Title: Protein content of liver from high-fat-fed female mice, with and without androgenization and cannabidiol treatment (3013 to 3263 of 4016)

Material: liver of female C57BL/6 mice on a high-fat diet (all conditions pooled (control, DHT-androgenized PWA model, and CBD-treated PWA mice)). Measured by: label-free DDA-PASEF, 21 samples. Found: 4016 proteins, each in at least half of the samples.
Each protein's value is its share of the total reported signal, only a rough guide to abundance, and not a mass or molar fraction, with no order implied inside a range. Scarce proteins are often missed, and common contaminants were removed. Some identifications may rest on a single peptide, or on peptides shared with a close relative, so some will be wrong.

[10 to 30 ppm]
Abcf2 (ATP-binding cassette sub-family F member 2) [Q99LE6]; Acmsd (2-amino-3-carboxymuconate-6-semialdehyde decarboxylase) [Q8R519]; Acot2 (Acyl-coenzyme A thioesterase 2, mitochondrial) [Q9QYR9]; Acsl4 (Long-chain-fatty-acid--CoA ligase 4) [Q9QUJ7]; Adgrl2 (Adhesion G protein-coupled receptor L2) [Q8JZZ7]; Adprh (ADP-ribosylhydrolase ARH1) [P54923]; Adsl (Adenylosuccinate lyase) [P54822]; Afg1l (AFG1-like ATPase) [Q3V384]; Agfg2 (Arf-GAP domain and FG repeat-containing protein 2) [Q80WC7]; Agk (Acylglycerol kinase, mitochondrial) [Q9ESW4]; Akap13 (A-kinase anchor protein 13) [E9Q394]; Akap8 (A-kinase anchor protein 8) [Q9DBR0]; Angptl3 (Angiopoietin-related protein 3) [Q9R182]; Ank2 (Ankyrin-2) [Q8C8R3]; Araf (Serine/threonine-protein kinase A-Raf) [P04627]; Arfgef2 (Brefeldin A-inhibited guanine nucleotide-exchange protein 2) [A2A5R2]; Arhgap17 (Rho GTPase-activating protein 17) [Q3UIA2]; Arhgef7 (Rho guanine nucleotide exchange factor 7) [Q9ES28]; Arl6ip1 (ADP-ribosylation factor-like protein 6-interacting protein 1) [Q9JKW0]; Asap2 (Arf-GAP with SH3 domain, ANK repeat and PH domain-containing protein 2) [Q7SIG6]; Atg5 (Autophagy protein 5) [Q99J83]; Atp2b1 (Plasma membrane calcium-transporting ATPase 1) [G5E829]; Atp5mc2 (ATP synthase F(0) complex subunit C2, mitochondrial) [P56383]; Atp6v1d (V-type proton ATPase subunit D) [P57746]; Atpaf1 (ATP synthase mitochondrial F1 complex assembly factor 1) [Q811I0]; Atxn2 (Ataxin-2) [O70305]; Bacc1 (BPTF-associated chromatin complex component 1) [Q9DCT6]; Bax (Apoptosis regulator BAX) [Q07813]; Bcr (Breakpoint cluster region protein) [Q6PAJ1].
Borcs5 (BLOC-1-related complex subunit 5) [Q9D920]; Borcs6 (BLOC-1-related complex subunit 6) [Q9D6W8]; Cab39l (Calcium-binding protein 39-like) [Q9DB16]; Camk2d (Calcium/calmodulin-dependent protein kinase type II subunit delta) [Q6PHZ2]; Casp6 (Caspase-6) [O08738]; Casp9 (Caspase-9) [Q8C3Q9]; Cavin1 (Caveolae-associated protein 1) [O54724]; Ccdc90b (Coiled-coil domain-containing protein 90B, mitochondrial) [Q8C3X2]; Ccdc93 (Coiled-coil domain-containing protein 93) [Q7TQK5]; Cct6b (T-complex protein 1 subunit zeta-2) [Q61390]; Cdh13 (Cadherin-13) [Q9WTR5]; Cdkn2aip (CDKN2A-interacting protein) [Q8BI72]; Cebpa (CCAAT/enhancer-binding protein alpha) [P53566]; Celsr3 (Cadherin EGF LAG seven-pass G-type receptor 3) [Q91ZI0]; Chac2 (Putative glutathione-specific gamma-glutamylcyclotransferase 2) [Q9CQG1]; Chil4 (Chitinase-like protein 4) [Q91Z98]; Ckap5 (Cytoskeleton-associated protein 5) [A2AGT5]; Clec3b (Tetranectin) [P43025]; Cog1 (Conserved oligomeric Golgi complex subunit 1) [Q9Z160]; Col6a2 (Collagen alpha-2(VI) chain) [Q02788]; Colgalt1 (Procollagen galactosyltransferase 1) [Q8K297]; Commd5 (COMM domain-containing protein 5) [Q8R395]; Comtd1 (Catechol O-methyltransferase domain-containing protein 1) [Q8BIG7]; Cops6 (COP9 signalosome complex subunit 6) [O88545]; Cox7a2l (Cytochrome c oxidase subunit 7A2-like, mitochondrial) [Q61387]; Cpne1 (Copine-1) [Q8C166]; Ctdp1 (RNA polymerase II subunit A C-terminal domain phosphatase) [Q7TSG2]; Cul2 (Cullin-2) [Q9D4H8]; Cul5 (Cullin-5) [Q9D5V5].
Cyp39a1 (24-hydroxycholesterol 7-alpha-hydroxylase) [Q9JKJ9]; Cyp4f3 (Cytochrome P450 4F3) [Q99N16]; Cyrib (CYFIP-related Rac1 interactor B) [Q921M7]; Dcakd (Dephospho-CoA kinase domain-containing protein) [Q8BHC4]; Dctn1 (Dynactin subunit 1) [O08788]; Dennd4c (DENN domain-containing protein 4C) [A6H8H2]; Dguok (Deoxyguanosine kinase, mitochondrial) [Q9QX60]; Dhrs3 (Short-chain dehydrogenase/reductase 3) [O88876]; Dhrs7b (Dehydrogenase/reductase SDR family member 7B) [Q99J47]; Dis3l2 (DIS3-like exonuclease 2) [Q8CI75]; Dmac2l (ATP synthase subunit s, mitochondrial) [Q9CRA7]; Dmd (Dystrophin) [P11531]; Dnajb14 (DnaJ homolog subfamily B member 14) [Q149L6]; Dnajc11 (DnaJ homolog subfamily C member 11) [Q5U458]; Dnajc2 (DnaJ homolog subfamily C member 2) [P54103]; Dnajc7 (DnaJ homolog subfamily C member 7) [Q9QYI3]; Dync1i2 (Cytoplasmic dynein 1 intermediate chain 2) [O88487]; Dync1li2 (Cytoplasmic dynein 1 light intermediate chain 2) [Q6PDL0]; Eif4ebp1 (Eukaryotic translation initiation factor 4E-binding protein 1) [Q60876]; Eipr1 (EARP and GARP complex-interacting protein 1) [Q8K0G5]; Epn2 (Epsin-2) [Q8CHU3]; Ero1b (ERO1-like protein beta) [Q8R2E9]; Esam (Endothelial cell-selective adhesion molecule) [Q925F2]; Etnk2 (Ethanolamine kinase 2) [A7MCT6]; Exoc1 (Exocyst complex component 1) [Q8R3S6]; Exosc6 (Exosome complex component MTR3) [Q8BTW3]; Fabp7 (Fatty acid-binding protein, brain) [P51880]; Faf1 (FAS-associated factor 1) [P54731]; Fam107b (Protein FAM107B) [Q3TGF2].
Fam114a2 (Protein FAM114A2) [Q8VE88]; Farp1 (FERM, ARHGEF and pleckstrin domain-containing protein 1) [F8VPU2]; Fyco1 (FYVE and coiled-coil domain-containing protein 1) [Q8VDC1]; Glyr1 (Cytokine-like nuclear factor N-PAC) [Q922P9]; Gmfg (Glia maturation factor gamma) [Q9ERL7]; Gng2 (Guanine nucleotide-binding protein G(I)/G(S)/G(O) subunit gamma-2) [P63213]; Golim4 (Golgi integral membrane protein 4) [Q8BXA1]; Gpam (Glycerol-3-phosphate acyltransferase 1, mitochondrial) [Q61586]; Gsn (Gelsolin) [P13020]; Gstm5 (Glutathione S-transferase Mu 5) [P48774]; Heatr5b (HEAT repeat-containing protein 5B) [Q8C547]; Hexim1 (Protein HEXIM1) [Q8R409]; Hgh1 (Protein HGH1 homolog) [Q8C3I8]; Hip1r (Huntingtin-interacting protein 1-related protein) [Q9JKY5]; Hpn (Serine protease hepsin) [O35453]; Ifi211 (Interferon-activable protein 211) [P0DOV1]; Ikbkg (NF-kappa-B essential modulator) [O88522]; Inpp5f (Phosphatidylinositide phosphatase SAC2) [Q8CDA1]; Irgq (Immunity-related GTPase family Q protein) [Q8VIM9]; Itfg1 (T-cell immunomodulatory protein) [Q99KW9]; Itpr2 (Inositol 1,4,5-trisphosphate-gated calcium channel ITPR2) [Q9Z329]; Jagn1 (Protein jagunal homolog 1) [Q5XKN4]; Kank2 (KN motif and ankyrin repeat domain-containing protein 2) [Q8BX02]; Krt7 (Keratin, type II cytoskeletal 7) [Q9DCV7]; Lamtor3 (Ragulator complex protein LAMTOR3) [O88653]; Lcn2 (Neutrophil gelatinase-associated lipocalin) [P11672]; Lemd2 (LEM domain-containing protein 2) [Q6DVA0]; Lrba (Lipopolysaccharide-responsive and beige-like anchor protein) [Q9ESE1]; Luc7l (Putative RNA-binding protein Luc7-like 1) [Q9CYI4].
Lyrm7 (Complex III assembly factor LYRM7) [Q9DA03]; Magix (PDZ domain-containing protein MAGIX) [Q4KL35]; Map2k2 (Dual specificity mitogen-activated protein kinase kinase 2) [Q63932]; Map7d1 (MAP7 domain-containing protein 1) [A2AJI0]; Mecp2 (Methyl-CpG-binding protein 2) [Q9Z2D6]; Mfn1 (Mitofusin-1) [Q811U4]; Mfn2 (Mitofusin-2) [Q80U63]; Mlx (Max-like protein X) [O08609]; Morf4l1 (Mortality factor 4-like protein 1) [P60762]; Mospd2 (Motile sperm domain-containing protein 2) [Q9CWP6]; Mov10 (Putative helicase MOV-10) [P23249]; Mrpl15 (Large ribosomal subunit protein uL15m) [Q9CPR5]; Mrpl16 (Large ribosomal subunit protein uL16m) [Q99N93]; Mrpl54 (Large ribosomal subunit protein mL54) [Q9CPW3]; Mrps11 (Small ribosomal subunit protein uS11m) [Q9DCA2]; Mrps14 (Small ribosomal subunit protein uS14m) [Q9CR88]; Mrps18b (Small ribosomal subunit protein mS40) [Q99N84]; Mrps24 (Small ribosomal subunit protein uS3m) [Q9CQV5]; Mrps5 (Small ribosomal subunit protein uS5m) [Q99N87]; mt-Co3 (Cytochrome c oxidase subunit 3) [P00416]; Mug2 (Murinoglobulin-2) [P28666]; Myl1 (Myosin light chain 1/3, skeletal muscle isoform) [P05977]; Naa25 (N-alpha-acetyltransferase 25, NatB auxiliary subunit) [Q8BWZ3]; Nae1 (NEDD8-activating enzyme E1 regulatory subunit) [Q8VBW6]; Nckap1 (Nck-associated protein 1) [P28660]; Ndufaf5 (Arginine-hydroxylase NDUFAF5, mitochondrial) [A2APY7]; Nop16 (Nucleolar protein 16) [Q9CPT5]; Notch2 (Neurogenic locus notch homolog protein 2) [O35516]; Nqo1 (NAD(P)H dehydrogenase [quinone] 1) [Q64669].
Nt5c3a (Cytosolic 5'-nucleotidase 3A) [Q9D020]; Nudt14 (Uridine diphosphate glucose pyrophosphatase NUDT14) [Q9D142]; Oxr1 (Oxidation resistance protein 1) [Q4KMM3]; P2rx4 (P2X purinoceptor 4) [Q9JJX6]; Pakap (PALM2-AKAP2 fusion protein) [O54931]; Paqr9 (Membrane progesterone receptor epsilon) [Q6TCG2]; Pdlim7 (PDZ and LIM domain protein 7) [Q3TJD7]; Pdzd11 (PDZ domain-containing protein 11) [Q9CZG9]; Pex6 (Peroxisomal ATPase PEX6) [Q99LC9]; Pfkm (ATP-dependent 6-phosphofructokinase, muscle type) [P47857]; Phactr4 (Phosphatase and actin regulator 4) [Q501J7]; Phka2 (Phosphorylase b kinase regulatory subunit alpha, liver isoform) [Q8BWJ3]; Phykpl (5-phosphohydroxy-L-lysine phospho-lyase) [Q8R1K4]; Pigs (GPI-anchor transamidase component PIGS) [Q6PD26]; Pik3r1 (Phosphatidylinositol 3-kinase regulatory subunit alpha) [P26450]; Plekha7 (Pleckstrin homology domain-containing family A member 7) [Q3UIL6]; Pnkd (Probable thioesterase PNKD) [Q69ZP3]; Polrmt (DNA-directed RNA polymerase, mitochondrial) [Q8BKF1]; Ppcdc (Phosphopantothenoylcysteine decarboxylase) [Q8BZB2]; Ppic (Peptidyl-prolyl cis-trans isomerase C) [P30412]; Ppp1cb (Serine/threonine-protein phosphatase PP1-beta catalytic subunit) [P62141]; Ppp1r12c (Protein phosphatase 1 regulatory subunit 12C) [Q3UMT1]; Ppp1r2 (Protein phosphatase inhibitor 2) [Q9DCL8]; Ppp4c (Serine/threonine-protein phosphatase 4 catalytic subunit) [P97470]; Ppp4r1 (Serine/threonine-protein phosphatase 4 regulatory subunit 1) [Q8K2V1]; Prcp (Lysosomal Pro-X carboxypeptidase) [Q7TMR0]; Prkra (Interferon-inducible double-stranded RNA-dependent protein kinase activator A) [Q9WTX2]; Prox1 (Prospero homeobox protein 1) [P48437]; Prpf4 (U4/U6 small nuclear ribonucleoprotein Prp4) [Q9DAW6].
Prpf8 (Pre-mRNA-processing-splicing factor 8) [Q99PV0]; Ptrh2 (Peptidyl-tRNA hydrolase 2, mitochondrial) [Q8R2Y8]; Q80WR5 (UPF0688 protein C1orf174 homolog); Rab22a (Ras-related protein Rab-22A) [P35285]; Rab4b (Ras-related protein Rab-4B) [Q91ZR1]; Rabep1 (Rab GTPase-binding effector protein 1) [O35551]; Rbm15 (RNA-binding protein 15) [Q0VBL3]; Rbm4 (RNA-binding protein 4) [Q8C7Q4]; Rcn2 (Reticulocalbin-2) [Q8BP92]; Rhot2 (Mitochondrial Rho GTPase 2) [Q8JZN7]; Rnf14 (E3 ubiquitin-protein ligase RNF14) [Q9JI90]; Rnf213 (E3 ubiquitin-protein ligase RNF213) [E9Q555]; Sar1a (Small COPII coat GTPase SAR1A) [P36536]; Sart3 (Spliceosome associated factor 3, U4/U6 recycling protein) [Q9JLI8]; Sec62 (Translocation protein SEC62) [Q8BU14]; Selenop (Selenoprotein P) [P70274]; Septin10 (Septin-10) [Q8C650]; Serhl (Serine hydrolase-like protein) [Q9EPB5]; Serpinf1 (Pigment epithelium-derived factor) [P97298]; Shroom2 (Protein Shroom2) [A2ALU4]; Siae (Sialate O-acetylesterase) [P70665]; Slc25a45 (Solute carrier family 25 member 45) [Q8CFJ7]; Slc27a4 (Long-chain fatty acid transport protein 4) [Q91VE0]; Slc4a1 (Band 3 anion transport protein) [P04919]; Slc67a1 (Solute carrier family 22 member 18) [Q78KK3]; Smarce1 (SWI/SNF-related matrix-associated actin-dependent regulator of chromatin subfamily E member 1) [O54941]; Snrpd1 (Small nuclear ribonucleoprotein Sm D1) [P62315]; Snx18 (Sorting nexin-18) [Q91ZR2]; Snx27 (Sorting nexin-27) [Q3UHD6].
Snx4 (Sorting nexin-4) [Q91YJ2]; Spart (Spartin) [Q8R1X6]; Spg7 (Mitochondrial inner membrane m-AAA protease component paraplegin) [Q3ULF4]; Sqle (Squalene monooxygenase) [P52019]; Sqstm1 (Sequestosome-1) [Q64337]; Srrm1 (Serine/arginine repetitive matrix protein 1) [Q52KI8]; St3gal1 (CMP-N-acetylneuraminate-beta-galactosamide-alpha-2,3-sialyltransferase 1) [P54751]; St3gal4 (CMP-N-acetylneuraminate-beta-galactosamide-alpha-2,3-sialyltransferase 4) [Q91Y74]; Sult1c2 (Sulfotransferase 1C2) [Q9D939]; Sumf2 (Inactive C-alpha-formylglycine-generating enzyme 2) [Q8BPG6]; Supv3l1 (ATP-dependent RNA helicase SUPV3L1, mitochondrial) [Q80YD1]; Sypl1 (Synaptophysin-like protein 1) [O09117]; Tbc1d8b (TBC1 domain family member 8B) [A3KGB4]; Thyn1 (Thymocyte nuclear protein 1) [Q91YJ3]; Timm29 (Mitochondrial import inner membrane translocase subunit Tim29) [Q8BGX2]; Tinagl1 (Tubulointerstitial nephritis antigen-like) [Q99JR5]; Tmcc1 (Transmembrane and coiled-coil domains protein 1) [Q69ZZ6]; Tmem126b (Complex I assembly factor TMEM126B, mitochondrial) [Q9D1R1]; Tmem256 (Transmembrane protein 256) [Q5F285]; Tmem43 (Transmembrane protein 43) [Q9DBS1]; Tpk1 (Thiamine pyrophosphokinase 1) [Q9R0M5]; Trim56 (E3 ubiquitin-protein ligase TRIM56) [Q80VI1]; Trmt5 (tRNA (guanine(37)-N(1))-methyltransferase) [Q9D0C4]; Trnt1 (CCA tRNA nucleotidyltransferase 1, mitochondrial) [Q8K1J6]; Tsr2 (Pre-rRNA-processing protein TSR2 homolog) [Q8C8T8]; Tubg1 (Tubulin gamma-1 chain) [P83887]; Tusc2 (Tumor suppressor candidate 2) [Q9WVF8]; Txlna (Alpha-taxilin) [Q6PAM1]; Txnl4a (Thioredoxin-like protein 4A) [P83877].
Tysnd1 (Peroxisomal leader peptide-processing protease) [Q9DBA6]; U2surp (U2 snRNP-associated SURP motif-containing protein) [Q6NV83]; Uba5 (Ubiquitin-like modifier-activating enzyme 5) [Q8VE47]; Ube2l6 (Ubiquitin/ISG15-conjugating enzyme E2 L6) [Q9QZU9]; Ube4a (Ubiquitin conjugation factor E4 A) [E9Q735]; Usp24 (Ubiquitin carboxyl-terminal hydrolase 24) [B1AY13]; Usp4 (Ubiquitin carboxyl-terminal hydrolase 4) [P35123]; Vamp3 (Vesicle-associated membrane protein 3) [P63024]; Vars2 (Valine--tRNA ligase, mitochondrial) [Q3U2A8]; Vta1 (Vacuolar protein sorting-associated protein VTA1 homolog) [Q9CR26]; Washc4 (WASH complex subunit 4) [Q3UMB9]; Wbp11 (WW domain-binding protein 11) [Q923D5]; Xpo7 (Exportin-7) [Q9EPK7]; Xrcc5 (X-ray repair cross-complementing protein 5) [P27641]; Yap1 (Transcriptional coactivator YAP1) [P46938]; Yars2 (Tyrosine--tRNA ligase, mitochondrial) [Q8BYL4]; Ykt6 (Synaptobrevin homolog YKT6) [Q9CQW1]; Zfand6 (AN1-type zinc finger protein 6) [Q9DCH6]; Znf326 (DBIRD complex subunit ZNF326) [O88291].